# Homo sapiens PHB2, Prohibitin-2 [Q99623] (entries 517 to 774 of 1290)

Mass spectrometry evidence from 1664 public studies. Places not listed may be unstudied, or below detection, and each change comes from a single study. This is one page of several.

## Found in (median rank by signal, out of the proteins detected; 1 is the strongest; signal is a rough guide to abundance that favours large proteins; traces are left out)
soleus muscle: no. 320 of 4700 (2 studies, 220 to 420)
HCC827 cells: no. 320 of 4500 (2 studies, 120 to 520)
colon mucosa: no. 290 of 3700 (4 studies, 240 to 450)
SiHa cells (Homo sapiens with Human papillomavirus type 16): no. 300 of 3900 (1 study)
head and neck squamous cell carcinoma tumor: no. 460 of 9200 (1 study)
liver microtissues: no. 170 of 1300 (1 study)
iPSC-derived cortical neurons: no. 360 of 5500 (2 studies, 310 to 400)
ileum: no. 290 of 3500 (1 study)
gastric tumor tissue immune cells: no. 200 of 1600 (1 study)
PC-3 and PC-3M cells: no. 250 of 2600 (1 study)
breast lobules: no. 150 of 900 (1 study)
HD-MB03 cells: no. 320 of 4300 (2 studies, 78 to 560)
N/TERT keratinocytes: no. 340 of 4700 (1 study)
A-498 cells: no. 360 of 5300 (2 studies, 320 to 400)
NCI-H1650 cells: no. 280 of 3300 (1 study)
PEER cells: no. 290 of 3400 (1 study)
right atrial appendage: no. 310 of 3900 (1 study)
ABC-1 cells: no. 280 of 3300 (1 study)
Capan-2 cells: no. 240 of 2400 (3 studies, 120 to 280)
SK-BR-3 cells: no. 370 of 5600 (3 studies, 190 to 2600)
HUVEC-CS cells: no. 380 of 5900 (1 study)
decidua: no. 220 of 1900 (1 study)
OCI-AML3 cells: no. 330 of 4300 (3 studies, 130 to 360)
premotor cortex: no. 300 of 3700 (1 study)
SK-OV-3 cells: no. 310 of 3900 (5 studies, 200 to 1300)
peripheral blood mononuclear cells: no. 380 of 5900 (5 studies, 43 to 680)
MM6 cells: no. 390 of 5900 (1 study)
VL-17A cells: no. 390 of 6100 (1 study)
lymphoblastoid cells: no. 300 of 3600 (2 studies, 240 to 360)
T24 cells: no. 330 of 4400 (4 studies, 84 to 560)
EGI-1 cells: no. 380 of 5800 (1 study)
dermal fibroblasts: no. 370 of 5300 (10 studies, middle half 310 to 520)
THP-1 cells: no. 340 of 4400 (20 studies, middle half 270 to 450)
skin-derived mast cells: no. 320 of 4100 (1 study)
WM-266-4 cells: no. 250 of 2500 (1 study)
C-28/I2 cells: no. 310 of 3800 (1 study)
chorionic villi: no. 170 of 1100 (2 studies, 170 to 180)
retinal pigment epithelium: no. 430 of 7100 (1 study)
skin mast cells: no. 270 of 2900 (1 study)
Mono-Mac-6 cells: no. 390 of 6000 (1 study)
low-grade serous ovarian cancer cells: no. 300 of 3400 (1 study)
HGEK-16 gingival keratinocytes: no. 290 of 3100 (1 study)
U251 cells: no. 380 of 5400 (3 studies, 320 to 410)
trophectoderm stem cells: no. 280 of 3000 (1 study)
adipose-derived stem cells: no. 290 of 3100 (1 study)
proximal colon: no. 210 of 1600 (1 study)
pelvis: no. 390 of 5400 (1 study)
MDA-MB-468 cells: no. 390 of 5600 (5 studies, 230 to 550)
fibroblasts: no. 400 of 5700 (6 studies, 130 to 1300)
SUIT-2 cells: no. 250 of 2300 (2 studies, 220 to 280)
occipital cortex: no. 330 of 3800 (1 study)
pancreatic stroma: no. 240 of 2000 (1 study)
iris: no. 280 of 2800 (1 study)
RPE1 cells: no. 290 of 3000 (5 studies, 100 to 630)
WI-38 cells: no. 270 of 2500 (1 study)
SKOV3-IP1 cells: no. 420 of 6300 (1 study)
pleura: no. 400 of 5500 (1 study)
SKM-1 cells: no. 420 of 6000 (1 study)
HLE-B3 cells: no. 360 of 4600 (1 study)
RT-112 cells: no. 270 of 2600 (2 studies, 190 to 350)
Caki-1 cells: no. 250 of 2200 (3 studies, 140 to 400)
SCaBER cells: no. 400 of 5400 (1 study)
brain organoids (Homo sapiens with Oropouche virus): no. 390 of 5200 (1 study)
synovial fibroblasts: no. 300 of 3200 (2 studies, 250 to 360)
JSQ-3 cells: no. 310 of 3300 (1 study)
pancreatic tumor epithelium: no. 300 of 3200 (1 study)
Huh-7 Lunet cells: no. 280 of 2700 (1 study)
lung alveoli: no. 220 of 1700 (1 study)
Tig120 fibroblasts: no. 320 of 3500 (1 study)
hTERT RPE-1 cells: no. 460 of 7100 (3 studies, 290 to 470)
tonsil: no. 330 of 3600 (2 studies, 270 to 390)
terminal ileum: no. 220 of 1500 (1 study)
mesenchymal stem cells: no. 380 of 4800 (4 studies, 190 to 470)
temporal lobe: no. 340 of 3800 (1 study)
keratinocytes: no. 360 of 4100 (6 studies, 140 to 480)
oocytes: no. 240 of 1900 (1 study)
duodenum: no. 200 of 1300 (2 studies, 160 to 250)
T2 cells: no. 380 of 4700 (1 study)
bone marrow mesenchymal stromal cells: no. 390 of 4800 (2 studies, 370 to 410)
distal colon: no. 220 of 1600 (1 study)
A549-hACE2 cells: no. 460 of 6700 (1 study)
luminal progenitor cells: no. 430 of 5800 (1 study)
epidermal keratinocytes: no. 310 of 2900 (3 studies, 160 to 460)
SNU-387 cells: no. 460 of 6300 (2 studies, 260 to 660)
HPAF-II cells: no. 360 of 3800 (2 studies, 290 to 420)
skeletal muscle fibers: no. 270 of 2200 (7 studies, 210 to 550)
SU-DIPGXIII cells: no. 300 of 2600 (1 study)
coronary artery: no. 170 of 880 (1 study)
A549-hACE2 cells (Homo sapiens with Severe acute respiratory syndrome coronavirus 2): no. 480 of 6700 (1 study)
HaCaT cells (Homo sapiens with Human alphaherpesvirus 1): no. 440 of 5800 (1 study)
WPMY-1 cells: no. 320 of 3100 (1 study)
olfactory bulb: no. 320 of 3000 (2 studies, 310 to 330)
adipocytes: no. 360 of 3700 (2 studies, 210 to 510)
Panc-1 cells: no. 440 of 5600 (8 studies, middle half 340 to 480)
Jurkat cells: no. 440 of 5600 (19 studies, middle half 320 to 630)
bone marrow: no. 360 of 3800 (2 studies, 300 to 430)
cardiac fibroblasts: no. 330 of 3200 (2 studies, 320 to 350)
CD4+CCR6+ T cells: no. 420 of 5000 (1 study)
mammary xenograft tumor (Homo sapiens with Mus musculus): no. 530 of 8100 (1 study)
frontal lobe: no. 320 of 3000 (1 study)
kidney cortex: no. 330 of 3100 (3 studies, 200 to 630)
HCCLM3 cells: no. 450 of 5800 (1 study)
oral squamous cell carcinoma tissue: no. 240 of 1700 (1 study)
nasal mucosa: no. 290 of 2400 (2 studies, 260 to 330)
placental villi (Homo sapiens with Zika virus): no. 340 of 3200 (1 study)
dermis: no. 280 of 2300 (3 studies, 260 to 360)
type 1 skeletal muscle fibers: no. 260 of 1900 (1 study)
RPTEC/TERT1 cells: no. 350 of 3300 (2 studies, 300 to 390)
alveoli: no. 220 of 1400 (1 study)
esophagus: no. 320 of 2800 (6 studies, 160 to 530)
MRC-5 cells (Homo sapiens with Simian adenovirus Y25 with Severe acute respiratory syndrome coronavirus 2): no. 460 of 5900 (1 study)
ARPE-19 cells: no. 490 of 6600 (2 studies, 400 to 570)
HGEK-16 gingival keratinocytes (Homo sapiens with Aggregatibacter aphrophilus with Aggregatibacter actinomycetemcomitans): no. 350 of 3300 (1 study)
placental villi: no. 340 of 3200 (1 study)
ECRF24 cells: no. 350 of 3300 (1 study)
umbilical vein endothelial cells: no. 390 of 4100 (6 studies, 140 to 530)
stem cell-derived islets: no. 420 of 4700 (1 study)
CCRF-CEM cells: no. 370 of 3600 (1 study)
circulating osteoprogenitor cells: no. 330 of 2900 (1 study)
thyroid: no. 270 of 1900 (3 studies, 180 to 360)
muscle-tendon tissue: no. 340 of 3000 (1 study)
fibroblasts (Homo sapiens with Human betaherpesvirus 5): no. 510 of 6900 (1 study)
epidermis of skin equivalent: no. 370 of 3700 (1 study)
SUP-T1 cells: no. 320 of 2700 (2 studies, 260 to 380)
NCI-H1568 cells: no. 520 of 7200 (1 study)
glioblastoma tumor: no. 350 of 3100 (1 study)
BT-549 cells: no. 480 of 5900 (4 studies, 210 to 750)
adipose tissue mast cells: no. 340 of 3000 (1 study)
HFFF-TERT fibroblasts (Homo sapiens with Human betaherpesvirus 5): no. 530 of 7000 (2 studies, 460 to 590)
testicular peritubular cells: no. 320 of 2600 (2 studies, 270 to 370)
tubulointerstitium: no. 230 of 1300 (1 study)
retina: no. 410 of 4100 (2 studies, 340 to 480)
exocrine pancreas: no. 490 of 5800 (2 studies, 340 to 640)
skeletal muscle: no. 300 of 2100 (17 studies, middle half 250 to 360)
HK-2 cells (Homo sapiens with Severe acute respiratory syndrome coronavirus 2): no. 420 of 4300 (1 study)
fibroblasts (Homo sapiens with human cytomegalovirus): no. 520 of 6600 (1 study)
LN-18 cells: no. 300 of 2300 (1 study)
B cells: no. 340 of 2900 (3 studies, 200 to 520)
Caki-2 cells: no. 290 of 2100 (2 studies, 250 to 340)
HaCaT cells: no. 310 of 2300 (10 studies, middle half 140 to 350)
cervical squamous cell carcinoma cells: no. 520 of 6300 (1 study)
AML cells: no. 500 of 5800 (4 studies, 140 to 1300)
HFFF2 cells: no. 530 of 6700 (1 study)
lung airway cells: no. 250 of 1500 (1 study)
bone marrow reticulocytes: no. 270 of 1700 (1 study)
SK-N-SH cells (Homo sapiens with Severe acute respiratory syndrome coronavirus 2): no. 440 of 4600 (1 study)
TEX cells: no. 540 of 6800 (1 study)
H226 cells: no. 370 of 3100 (1 study)
neuroblastoma cells: no. 340 of 2700 (2 studies, 240 to 450)
A549 cells (Homo sapiens with Severe acute respiratory syndrome coronavirus 2): no. 420 of 4100 (4 studies, 170 to 750)
MOLT-16 cells: no. 390 of 3400 (1 study)
motor cortex: no. 370 of 3000 (1 study)
HPB-ALL cells: no. 380 of 3200 (1 study)
bone marrow stromal cells: no. 360 of 2800 (2 studies, 350 to 360)
KGN cells: no. 430 of 4100 (3 studies, 420 to 470)
prostate: no. 340 of 2500 (4 studies, 160 to 670)
pancreatic tumor: no. 480 of 5100 (4 studies, 150 to 700)
RD cells (Homo sapiens with Enterovirus A71): no. 350 of 2600 (1 study)
LOUCY cells: no. 410 of 3600 (1 study)
monocyte-derived macrophages: no. 420 of 3900 (10 studies, middle half 300 to 540)
aortic smooth muscle cells: no. 490 of 5300 (1 study)
OCI cells: no. 370 of 2900 (1 study)
low-density neutrophils: no. 390 of 3200 (1 study)
myotubes: no. 340 of 2500 (3 studies, 160 to 550)
synovial membrane: no. 570 of 7000 (1 study)
colon submucosa/wall: no. 380 of 3000 (1 study)
BJ-5ta cells: no. 550 of 6400 (1 study)
SNU-C5 cells (Homo sapiens with Escherichia coli): no. 660 of 9100 (1 study)
HepaRG cells: no. 320 of 2200 (3 studies, 230 to 390)
HFE cells: no. 280 of 1700 (1 study)
epidermis: no. 300 of 1900 (5 studies, 240 to 370)
endometrial stromal cells: no. 250 of 1300 (1 study)
aortic endothelial cells: no. 550 of 6100 (2 studies, 290 to 800)
embryoid bodies: no. 600 of 7200 (1 study)
metastatic pancreatic ductal adenocarcinoma tumor: no. 590 of 7000 (1 study)
Hs 766T cells: no. 350 of 2400 (2 studies, 250 to 450)
stem cell-derived cerebral organoids: no. 530 of 5600 (1 study)
cartilage chondrocytes: no. 400 of 3100 (1 study)
ileal surface epithelium: no. 230 of 1100 (1 study)
fibroblastic foci: no. 320 of 2000 (2 studies, 310 to 340)
renal proximal tubular epithelial cells: no. 630 of 7500 (1 study)
bronchial epithelial cells (Homo sapiens with Severe acute respiratory syndrome coronavirus 2): no. 530 of 5400 (1 study)
mesangial cells: no. 600 of 6800 (1 study)
bronchial epithelial cells (Homo sapiens with Severe acute respiratory syndrome-related coronavirus): no. 530 of 5400 (1 study)
metastatic tumor: no. 330 of 2100 (1 study)
trophoblast stem cells: no. 530 of 5200 (2 studies, 170 to 880)
sonicate fluid: no. 380 of 2700 (1 study)
foreskin fibroblasts: no. 400 of 3000 (3 studies, 290 to 970)
triple-negative breast cancer cells: no. 350 of 2300 (1 study)
renal proximal tubular epithelial cells (Homo sapiens with BK polyomavirus): no. 640 of 7500 (1 study)
pelvis bone marrow: no. 550 of 5500 (1 study)
iPSC-derived neuronal cells: no. 650 of 7600 (1 study)
AC16 cells (Homo sapiens with Severe acute respiratory syndrome coronavirus 2): no. 490 of 4400 (1 study)
HFFF-TERT fibroblasts (Homo sapiens with Vaccinia virus): no. 620 of 6900 (2 studies, 490 to 760)
lung: no. 410 of 3100 (11 studies, middle half 280 to 530)
olfactory mucosa: no. 430 of 3300 (1 study)
neural progenitor cells: no. 350 of 2200 (5 studies, 210 to 800)
SNU-C5 cells: no. 670 of 8000 (1 study)
786-O cells: no. 330 of 1900 (2 studies, 190 to 460)
coronary artery endothelial cells: no. 470 of 3900 (4 studies, 150 to 680)
left atrial appendage: no. 350 of 2200 (1 study)
type 2 skeletal muscle fibers: no. 330 of 1900 (1 study)
HFF-1 cells (Homo sapiens with Monkeypox virus): no. 420 of 3000 (1 study)
MRC-5 cells: no. 460 of 3500 (3 studies, 440 to 860)
EBC-1 cells: no. 540 of 5000 (2 studies, 380 to 700)
NB1 cells: no. 700 of 8300 (2 studies, 180 to 1200)
intermediate monocytes: no. 500 of 4100 (1 study)
pancreatic ductal adenocarcinoma cells: no. 290 of 1400 (1 study)
Huh7 cells (Homo sapiens with Dengue virus): no. 330 of 1800 (1 study)
articular chondrocytes: no. 490 of 4000 (2 studies, 350 to 620)
breast: no. 370 of 2300 (6 studies, 190 to 700)
kidney stone: no. 160 of 400 (1 study)
umbilical cord blood: no. 370 of 2200 (1 study)
iPSC-derived retinal pigment epithelium: no. 680 of 7600 (1 study)
platelets: no. 450 of 3300 (6 studies, 230 to 750)
skin: no. 350 of 2000 (15 studies, middle half 290 to 510)
KARPAS-45 cells: no. 460 of 3400 (1 study)
mature scar: no. 300 of 1400 (1 study)
HSB-2 cells: no. 460 of 3300 (1 study)
Huh7 cells (Homo sapiens with Poliovirus): no. 340 of 1800 (1 study)
esophageal epithelium: no. 400 of 2500 (1 study)
myoblasts (Homo sapiens with Zika virus): no. 460 of 3300 (1 study)
meningioma: no. 320 of 1600 (2 studies, 250 to 400)
sural nerve: no. 250 of 920 (1 study)
LN-229 cells: no. 360 of 2000 (2 studies, 87 to 640)
ALL-SIL cells: no. 470 of 3300 (1 study)
naive pluripotent stem cells: no. 540 of 4300 (1 study)
HFFF-TERT fibroblasts: no. 680 of 6900 (2 studies, 550 to 820)
LM3 cells: no. 600 of 5300 (1 study)
monocytes: no. 450 of 2900 (4 studies, 97 to 650)
meibomian gland carcinoma cells: no. 510 of 3800 (1 study)
SNU-423 cells: no. 680 of 6600 (1 study)
NCH82 cells: no. 430 of 2600 (1 study)
bone marrow mesenchymal progenitor cells: no. 490 of 3500 (1 study)
melanoma tumor: no. 440 of 2700 (1 study)
blood platelets: no. 430 of 2600 (4 studies, 340 to 1100)
endothelial cells: no. 440 of 2700 (2 studies, 240 to 630)
T47D cells: no. 560 of 4300 (8 studies, middle half 330 to 650)
skull: no. 560 of 4200 (2 studies, 460 to 650)
intestinal organoids: no. 300 of 1200 (2 studies, 280 to 320)
gastric tumor stroma: no. 340 of 1500 (1 study)
urinary bladder: no. 480 of 3100 (2 studies, 340 to 620)
air-liquid interface bronchial epithelial cultures (Homo sapiens with Rhinovirus C): no. 380 of 1900 (1 study)
lung fibroblasts on scaffold: no. 170 of 390 (1 study)
TIG-3 cells: no. 720 of 6700 (1 study)
brain parenchyma: no. 210 of 570 (1 study)
glomerulus: no. 360 of 1600 (6 studies, 310 to 620)
urothelial cells (Homo sapiens with BK polyomavirus): no. 770 of 7500 (1 study)
subcutaneous adipose tissue: no. 490 of 3100 (4 studies, 260 to 790)
bone marrow stromal stem cells: no. 540 of 3700 (1 study)
THP-1 macrophages: no. 610 of 4800 (9 studies, middle half 530 to 810)
CFPAC-1 cells: no. 420 of 2200 (2 studies, 370 to 460)
skin fibroblasts: no. 570 of 4100 (9 studies, middle half 320 to 950)
mitral valve: no. 490 of 3000 (1 study)
vertebra: no. 680 of 5700 (1 study)
testis: no. 560 of 3900 (2 studies, 330 to 800)
meninges: no. 490 of 2800 (2 studies, 430 to 540)
peripheral nerve: no. 200 of 450 (1 study)